Sus scrofa poly(A)-specific ribonuclease (CNOT6L)

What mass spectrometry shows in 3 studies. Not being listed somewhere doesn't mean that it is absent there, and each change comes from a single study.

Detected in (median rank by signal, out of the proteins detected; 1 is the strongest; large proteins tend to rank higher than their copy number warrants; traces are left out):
• pituitary gland: rank 2900 of 6400 (1 study)
• pancreas: rank 3800 of 6900 (1 study)
• pancreatic ductal organoids: rank 4800 of 8300 (1 study)